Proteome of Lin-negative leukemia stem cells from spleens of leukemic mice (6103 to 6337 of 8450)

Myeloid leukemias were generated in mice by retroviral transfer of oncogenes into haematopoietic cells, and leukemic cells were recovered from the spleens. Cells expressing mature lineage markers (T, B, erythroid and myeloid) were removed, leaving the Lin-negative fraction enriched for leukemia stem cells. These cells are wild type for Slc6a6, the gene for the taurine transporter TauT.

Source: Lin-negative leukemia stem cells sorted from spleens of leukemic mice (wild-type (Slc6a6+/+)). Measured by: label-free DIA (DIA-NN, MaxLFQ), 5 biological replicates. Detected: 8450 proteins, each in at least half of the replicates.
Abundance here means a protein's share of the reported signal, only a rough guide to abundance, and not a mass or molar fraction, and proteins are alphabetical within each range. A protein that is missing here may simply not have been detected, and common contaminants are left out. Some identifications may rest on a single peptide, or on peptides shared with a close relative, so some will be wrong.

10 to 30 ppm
  Abca2 (ATP-binding cassette sub-family A member 2)
  Abca3 (Phospholipid-transporting ATPase ABCA3)
  Abcg1 (ATP-binding cassette sub-family G member 1)
  Acd (Adrenocortical dysplasia protein)
  Adgre1 (Adhesion G protein-coupled receptor E1)
  Aldh1a1 (Aldehyde dehydrogenase 1A1)
  Alg10b (Dol-P-Glc:Glc(2)Man(9)GlcNAc(2)-PP-Dol alpha-1,2-glucosyltransferase)
  Amacr (Alpha-methylacyl-CoA racemase)
  Anpep (Aminopeptidase N)
  Atg9a (Autophagy-related protein 9A)
  Atp23 (Mitochondrial inner membrane protease ATP23 homolog)
  Atxn1l (Ataxin-1-like)
  Azi2 (5-azacytidine-induced protein 2)
  Bahd1 (Bromo adjacent homology domain-containing 1 protein)
  Bex4 (Protein BEX4)
  Borcs5 (BLOC-1-related complex subunit 5)
  Borcs6 (BLOC-1-related complex subunit 6)
  Brap (BRCA1-associated protein)
  Bub1 (Mitotic checkpoint serine/threonine-protein kinase BUB1)
  C1galt1 (Glycoprotein-N-acetylgalactosamine 3-beta-galactosyltransferase 1)
  Calhm2 (Calcium homeostasis modulator protein 2)
  Cd1d1 (Antigen-presenting glycoprotein CD1d1)
  Cenpf (Centromere protein F)
  Cenpu (Centromere protein U)
  Cep131 (Centrosomal protein of 131 kDa)
  Cep76 (Centrosomal protein of 76 kDa)
  Cep83 (Centrosomal protein of 83 kDa)
  Chchd5 (Coiled-coil-helix-coiled-coil-helix domain-containing protein 5)
  Chtf8 (Chromosome transmission fidelity protein 8 homolog)
  Churc1 (Protein Churchill)
  Cmc1 (COX assembly mitochondrial protein homolog)
  Col1a2 (Collagen alpha-2(I) chain)
  Commd7 (COMM domain-containing protein 7)
  Csta3 (Cystatin A family member 3)
  Daglb (Diacylglycerol lipase-beta)
  Dcaf5 (DDB1- and CUL4-associated factor 5)
  Diaph3 (Protein diaphanous homolog 3)
  Dmwd (Dystrophia myotonica WD repeat-containing protein)
  Dnlz (DNL-type zinc finger protein)
  Dolpp1 (Dolichyldiphosphatase 1)
  Dtl (Denticleless protein homolog)
  Edrf1 (Erythroid differentiation-related factor 1)
  Efnb1 (Ephrin-B1)
  Epm2aip1 (EPM2A-interacting protein 1)
  Ero1b (ERO1-like protein beta)
  Exd2 (Exonuclease 3'-5' domain-containing protein 2)
  F2rl3 (Proteinase-activated receptor 4)
  Faap24 (Fanconi anemia core complex-associated protein 24)
  Fah (Fumarylacetoacetase)
  Fahd2a (Oxaloacetate tautomerase Fahd2a, mitochondrial)
  Fam210b (Protein FAM210B, mitochondrial)
  Fam234b (Protein FAM234B)
  Fastkd3 (FAST kinase domain-containing protein 3, mitochondrial)
  Fbrs (Probable fibrosin-1)
  Fbxl15 (F-box/LRR-repeat protein 15)
  Fdx2 (Ferredoxin-2, mitochondrial)
  Fem1aa (Protein fem-1 homolog A-A)
  Ferry3 (FERRY endosomal RAB5 effector complex subunit 3)
  Furin (Furin)
  Fut11 (GDP-fucose protein O-fucosyltransferase 4)
  Galnt6 (Polypeptide N-acetylgalactosaminyltransferase 6)
  Ganc (Neutral alpha-glucosidase C)
  Gbe1 (1,4-alpha-glucan-branching enzyme)
  Gdpd1 (Lysophospholipase D GDPD1)
  Grpel2 (GrpE protein homolog 2, mitochondrial)
  H2-DMa (Class II histocompatibility antigen, M alpha chain)
  H2-Ob (Histocompatibility 2, O region beta locus)
  Hhex (Hematopoietically-expressed homeobox protein Hhex)
  Hint2 (Adenosine 5'-monophosphoramidase HINT2)
  Hmbox1 (Homeobox-containing protein 1)
  Hps1 (BLOC-3 complex member HPS1)
  Hsd17b7 (3-keto-steroid reductase/17-beta-hydroxysteroid dehydrogenase 7)
  Icmt (Protein-S-isoprenylcysteine O-methyltransferase)
  Ift172 (Intraflagellar transport protein 172 homolog)
  Il18r1 (Interleukin-18 receptor 1)
  Il1rl1 (Interleukin-1 receptor-like 1)
  Ing1 (Inhibitor of growth protein 1)
  Ing4 (Inhibitor of growth protein 4)
  Ino80d (INO80 complex subunit D)
  Ipo13 (Importin-13)
  Itgb1bp1 (Integrin beta-1-binding protein 1)
  Kalrn (Kalirin)
  Kbtbd2 (Kelch repeat and BTB domain-containing protein 2)
  Kctd1 (BTB/POZ domain-containing protein KCTD1)
  Kctd5 (BTB/POZ domain-containing protein KCTD5)
  Kdm1b (Lysine-specific histone demethylase 1B)
  Kdm3a (Lysine-specific demethylase 3A)
  Klhdc3 (Kelch domain-containing protein 3)
  Klhl20 (Kelch-like protein 20)
  Klk8 (Kallikrein-8)
  Limd2 (LIM domain-containing protein 2)
  Map3k6 (Mitogen-activated protein kinase kinase kinase 6)
  Marchf6 (E3 ubiquitin-protein ligase MARCHF6)
  Med11 (Mediator of RNA polymerase II transcription subunit 11)
  Mettl18 (Histidine protein methyltransferase 1 homolog)
  Mier2 (Mesoderm induction early response protein 2)
  Mplkip (M-phase-specific PLK1-interacting protein)
  Mrm1 (rRNA methyltransferase 1, mitochondrial)
  Msl2 (E3 ubiquitin-protein ligase MSL2)
  Msl3 (MSL complex subunit 3)
  Mtbp (Mdm2-binding protein)
  Mtmr4 (Phosphatidylinositol-3,5-bisphosphate 3-phosphatase MTMR4)
  Nek3 (Serine/threonine-protein kinase Nek3)
  Nudt12 (NAD-capped RNA hydrolase NUDT12)
  Ogg1 (N-glycosylase/DNA lyase)
  P2ry14 (P2Y purinoceptor 14)
  Pabir1 (P2R1A-PPP2R2A-interacting phosphatase regulator 1)
  Pak1 (Serine/threonine-protein kinase PAK 1)
  Pask (PAS domain-containing serine/threonine-protein kinase)
  Pdcd2l (Programmed cell death protein 2-like)
  Pdss1 (All trans-polyprenyl-diphosphate synthase PDSS1)
  Pet100 (Protein PET100 homolog, mitochondrial)
  Pex2 (Peroxisome biogenesis factor 2)
  Phkg2 (Phosphorylase b kinase gamma catalytic chain, liver/testis isoform)
  Pip5k1c (Phosphatidylinositol 4-phosphate 5-kinase type-1 gamma)
  Pira2 (Paired-Ig-like receptor A2)
  Pja1 (E3 ubiquitin-protein ligase Praja-1)
  Poc1a (POC1 centriolar protein homolog A)
  Polr3g (DNA-directed RNA polymerase III subunit RPC7)
  Polr3gl (DNA-directed RNA polymerase III subunit RPC7-like)
  Pomt1 (Protein O-mannosyl-transferase 1)
  Pot1 (Protection of telomeres protein 1)
  Prdm2 (PR domain-containing 2, with ZNF domain)
  Prkd3 (Serine/threonine-protein kinase D3)
  Prr3 (Proline-rich protein 3)
  Psen2 (Presenilin-2)
  Ptms (Parathymosin)
  Ptp4a1 (Protein tyrosine phosphatase type IVA 1)
  Q3TTL0 (Uncharacterized protein C3orf38 homolog)
  Q9CYI0 (Protein Njmu-R1)
  Ralgapa1 (Ral GTPase-activating protein subunit alpha-1)
  Rassf4 (Ras association domain-containing protein 4)
  Rbms2 (RNA-binding motif, single-stranded-interacting protein 2)
  Rdh12 (Retinol dehydrogenase 12)
  Reps2 (RalBP1-associated Eps domain-containing protein 2)
  Rfx7 (DNA-binding protein RFX7)
  Rhob (Rho-related GTP-binding protein RhoB)
  Rlim (E3 ubiquitin-protein ligase RLIM)
  Rnf113a1 (Ring finger protein 113A1)
  Rnf8 (E3 ubiquitin-protein ligase RNF8)
  Rpusd1 (RNA pseudouridylate synthase domain-containing protein 1)
  Sapcd2 (Suppressor APC domain-containing protein 2)
  Saraf (Store-operated calcium entry-associated regulatory factor)
  Saysd1 (SAYSvFN domain-containing protein 1)
  Scpep1 (Retinoid-inducible serine carboxypeptidase)
  Scrn1 (Secernin-1)
  Scrn3 (Secernin-3)
  Serpina3g (Serine protease inhibitor A3G)
  Sesn1 (Sestrin-1)
  Sgo2a (Shugoshin 2A)
  Sik2 (Serine/threonine-protein kinase SIK2)
  Skp2 (S-phase kinase-associated protein 2)
  Slc30a9 (Proton-coupled zinc antiporter SLC30A9, mitochondrial)
  Slc39a11 (Zinc transporter ZIP11)
  Slc39a14 (Metal cation symporter ZIP14)
  Snapc4 (snRNA-activating protein complex subunit 4)
  Snx20 (Sorting nexin-20)
  Snx30 (Sorting nexin-30)
  Snx4 (Sorting nexin-4)
  Sos2 (Son of sevenless homolog 2)
  Spice1 (Spindle and centriole-associated protein 1)
  Sppl2b (Signal peptide peptidase-like 2B)
  Ssbp4 (Single stranded DNA-binding protein 4)
  Stk25 (Serine/threonine-protein kinase 25)
  Stx16 (Syntaxin-16)
  Tada2a (Transcriptional adapter 2-alpha)
  Taf11 (Transcription initiation factor TFIID subunit 11)
  Taok2 (Serine/threonine-protein kinase TAO2)
  Tcn2 (Transcobalamin-2)
  Tfcp2 (Alpha-globin transcription factor CP2)
  Tfpt (TCF3 fusion partner homolog)
  Tle1 (Transducin-like enhancer protein 1)
  Tmem120a (Transmembrane protein 120A)
  Tmem161a (Transmembrane protein 161A)
  Tmem222 (Transmembrane protein 222)
  Tor1a (Torsin-1A)
  Traf7 (E3 ubiquitin-protein ligase TRAF7)
  Trappc6a (Trafficking protein particle complex subunit 6A)
  Trim27 (Zinc finger protein RFP)
  Trim34a (E3 ubiquitin-protein ligase TRIM34A)
  Tulp3 (Tubby-related protein 3)
  Ubiad1 (UbiA prenyltransferase domain-containing protein 1)
  Usp30 (Ubiquitin carboxyl-terminal hydrolase 30)
  Uvrag (UV radiation resistance-associated protein)
  Wdr53 (WD repeat-containing protein 53)
  Wdr59 (GATOR2 complex protein WDR59)
  Wipi1 (WD repeat domain phosphoinositide-interacting protein 1)
  Xk (Endoplasmic reticulum membrane adapter protein XK)
  Yif1a (Protein YIF1A)
  Zbtb11 (Zinc finger and BTB domain-containing protein 11)
  Zbtb38 (CtBP-interacting BTB zinc finger protein)
  Zc4h2 (Zinc finger C4H2 domain-containing protein)
  Zcchc2 (Zinc finger CCHC domain-containing protein 2)
  Zeb1 (Zinc finger E-box-binding homeobox 1)
  Zfp407 (Zinc finger protein 407)
  Zfp62 (Zinc finger protein 62)
  Zfp869 (Zinc finger protein 869)
  Zfx (Zinc finger X-chromosomal protein)
  Zmiz2 (Zinc finger MIZ domain-containing protein 2)
  Znf568 (Zinc finger protein 568)
  Znf740 (Zinc finger protein 740)

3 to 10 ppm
  Actr6 (Actin-related protein 6)
  Aff1 (AF4/FMR2 family member 1)
  Cap2 (Adenylyl cyclase-associated protein 2)
  Ccdc85a (Coiled-coil domain-containing protein 85A)
  Ccdc91 (Coiled-coil domain-containing protein 91)
  Cisd3 (CDGSH iron-sulfur domain-containing protein 3, mitochondrial)
  Cnot6 (CCR4-NOT transcription complex subunit 6)
  Dipk2a (Divergent protein kinase domain 2A)
  Ext2 (Exostosin-2)
  Gdap2 (Ganglioside-induced differentiation-associated protein 2)
  Gnb1l (Guanine nucleotide-binding protein subunit beta-like protein 1)
  Haus7 (HAUS augmin-like complex subunit 7)
  Hdac4 (Histone deacetylase 4)
  Iqgap3 (IQ motif-containing GTPase-activating protein 3)
  Kdm4b (Lysine-specific demethylase 4B)
  Mtm1 (Myotubularin)
  Nek1 (Serine/threonine-protein kinase Nek1)
  Nfkbia (NF-kappa-B inhibitor alpha)
  Ofd1 (Centriole and centriolar satellite protein OFD1)
  Peak1 (Inactive tyrosine-protein kinase PEAK1)
  Phykpl (5-phosphohydroxy-L-lysine phospho-lyase)
  Serpinh1 (Serpin H1)
  Sirt3 (NAD-dependent protein deacetylase sirtuin-3)
  Stk3 (Serine/threonine-protein kinase 3)
  Tiam2 (Rho guanine nucleotide exchange factor TIAM2)
  Tlcd2 (TLC domain-containing protein 2)
  Tmem260 (Protein O-mannosyl-transferase TMEM260)
  Tmem68 (DGAT1/2-independent enzyme synthesizing storage lipids)
  Tprkb (EKC/KEOPS complex subunit Tprkb)
  Ttc14 (Tetratricopeptide repeat protein 14)
  Tyw3 (tRNA wybutosine-synthesizing protein 3 homolog)
  Usp20 (Ubiquitin carboxyl-terminal hydrolase 20)
  Usp33 (Ubiquitin carboxyl-terminal hydrolase 33)
  Zc3hav1l (Zinc finger CCCH-type antiviral protein 1-like)